**Plexin-A4 (Plxna4), Rattus norvegicus**

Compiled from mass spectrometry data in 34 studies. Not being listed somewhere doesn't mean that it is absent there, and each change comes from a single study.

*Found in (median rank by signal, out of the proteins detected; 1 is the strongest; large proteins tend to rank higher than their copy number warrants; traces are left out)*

- medial prefrontal cortex; #420 of 4500 (1 study)
- frontal cortex; #580 of 5800 (2 studies, 450 to 720)
- neurointermediate lobe of pituitary; #880 of 7000 (1 study)
- hippocampus; #780 of 4200 (10 studies, middle half 370 to 930)
- cortical neurons; #730 of 3300 (2 studies, 420 to 1000)
- neocortex; #760 of 3300 (1 study)
- medial amygdala; #910 of 4500 (1 study)
- nucleus accumbens; #1400 of 5900 (2 studies, 430 to 2300)
- cerebral cortex; #1100 of 3900 (1 study)
- cerebellum molecular layer; #1600 of 5100 (1 study)
- brain; #1400 of 3600 (4 studies, 1200 to 2300)
- blood; #880 of 1400 (1 study)
- spinal cord; #2000 of 6700 (2 studies, 1200 to 2700)
- cerebellar white matter; #1700 of 4900 (1 study)
- astrocytes; #1700 of 3700 (1 study)
- cultured neuronal cells; #2600 of 6300 (1 study)
- left atrium; #3600 of 5600 (1 study)
- bone marrow mesenchymal stromal cells; #4300 of 7300 (1 study)
- right atrium; #3800 of 5700 (1 study)

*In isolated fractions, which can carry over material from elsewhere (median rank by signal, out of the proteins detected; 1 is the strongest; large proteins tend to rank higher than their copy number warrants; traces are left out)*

- hippocampus, synaptoneurosomes; #190 of 3800 (1 study)
- frontal cortex, synaptosomes; #430 of 6700 (1 study)
- cortical neurons, cell surface; #190 of 830 (1 study)
- hippocampus, synaptosomes; #520 of 2100 (1 study)
- striatum, membranes; #700 of 2400 (1 study)

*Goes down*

- MCAO with 7 days reperfusion vs sham [right cerebral cortex of adult rats]: 1.6x (n=4)